## Kat5 (Histone acetyltransferase KAT5) in Mus musculus

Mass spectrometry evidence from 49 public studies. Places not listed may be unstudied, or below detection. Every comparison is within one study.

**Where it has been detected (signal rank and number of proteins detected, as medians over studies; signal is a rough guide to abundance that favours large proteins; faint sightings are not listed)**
- MIN6 cells | rank 1400 of 8300 (1 study)
- naive CD4+ T cells | rank 1300 of 4200 (2 studies, 1200 to 1300)
- bone marrow inflammatory monocytes | rank 1800 of 6700 (1 study)
- Th17 cells | rank 2100 of 6000 (1 study)
- activated CD4+ T cells | rank 2600 of 4400 (1 study)
- induced regulatory T cells | rank 2400 of 3800 (1 study)
- T cells | rank 3700 of 6100 (1 study)
- blood progenitor cells | rank 4500 of 8300 (1 study)
- CD4+ T cells | rank 4200 of 7100 (4 studies, 4200 to 5100)
- mIMCD3 cells | rank 3800 of 5400 (1 study)
- B cells | rank 4200 of 6800 (2 studies, 4100 to 4400)
- neural progenitor cells | rank 4100 of 6300 (1 study)
- cardiac outflow tract | rank 4100 of 6200 (1 study)
- C2C12 cells | rank 4500 of 7200 (1 study)
- CD8+ T cells | rank 4500 of 7000 (4 studies, 4000 to 5300)
- peritoneal macrophages | rank 4400 of 6800 (1 study)
- glomeruli | rank 5400 of 9700 (1 study)
- microglia | rank 4800 of 7400 (3 studies, 3800 to 6300)
- embryonic fibroblasts | rank 5300 of 8800 (3 studies, 3600 to 5500)
- spleen | rank 5300 of 8800 (2 studies)
- embryonic stem cells | rank 4900 of 7200 (4 studies, 3400 to 5700)
- primary neurons | rank 5500 of 9200 (1 study)
- thymus | rank 5200 of 8000 (1 study)
- Th2 cells | rank 4900 of 7200 (1 study)

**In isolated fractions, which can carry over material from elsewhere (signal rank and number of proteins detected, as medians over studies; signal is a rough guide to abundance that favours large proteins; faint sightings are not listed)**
- C2C12 cells, nucleus | rank 1200 of 5800 (1 study)

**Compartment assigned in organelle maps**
- nucleus | liver

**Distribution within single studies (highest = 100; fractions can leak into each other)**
- microglia 100, BV-2 cells 3
- fractions of neural stem cells: nucleus 100, whole 20, cytosol 10

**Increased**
- 48 h vs 0 h [mouse embryonic stem cell-derived gastruloids]: 2-fold (n=3)
- 120 h vs 0 h [mouse embryonic stem cell-derived gastruloids]: 1.7-fold (n=3)
- early pachytene vs zygotene spermatocytes [sorted male germ cells from mouse testis]: 1.7-fold (n=3)

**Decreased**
- anti-CD40 (40 h) vs naive [B cells purified from lymph nodes of adult C57BL/6 mice]: 1.7-fold (n=3)
- anti-IgM (40 h) vs naive [B cells purified from lymph nodes of adult C57BL/6 mice]: 2.5-fold (n=3)
- anti-IgM + anti-CD40 (40 h) vs naive [B cells purified from lymph nodes of adult C57BL/6 mice]: 1.7-fold (n=3)
- hepatocyte Tsc1 knockout with RagA GTP vs wild type [livers of adult female mice after 24 h fasting]: 1.5-fold (n=4)

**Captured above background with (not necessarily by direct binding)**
- anti-PER2 immunoprecipitation from wild-type vs Per1/2 knockout extract [immunoprecipitates from liver nuclear extracts of mice]: 2.4-fold (n=2)

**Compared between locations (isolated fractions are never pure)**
- nucleus vs whole cell input [mouse neural stem cells]: 5.1-fold higher (n=4)
- nucleus vs cytosol [mouse neural stem cells]: 9.5-fold higher (n=4)

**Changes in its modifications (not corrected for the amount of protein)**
- S199 phosphorylation (Q8CHK4): ruxolitinib and EPO vs EPO alone, wild-type JAK2 [mouse Ba/F3 pro-B cells expressing JAK2]: 2-fold higher (n=4)
- S199 phosphorylation (Q8CHK4): HBSS starvation (1 h) vs fed DMEM, in ULK1-re-expressing cells [ULK1/ULK2 double knockout mouse embryonic fibroblasts]: 1.6-fold higher (n=5)
- S86 phosphorylation (Q8CHK4): day 3 vs day 1 after plating, Erk1 R84H [mouse NIH3T3 cell clones stably expressing human Erk1]: 3.2-fold higher (n=3)
- S86 and/or S90 phosphorylation (Q8CHK4): insulin (100 nM, 10 min) vs no insulin, in control cells [mouse 3T3-L1 adipocytes differentiated in culture]: 1.8-fold lower (n=6)
- S86 and/or S90 phosphorylation (Q8CHK4): insulin (100 nM, 10 min) vs no insulin, in MPQ-treated cells [mouse 3T3-L1 adipocytes differentiated in culture]: 1.9-fold lower (n=4)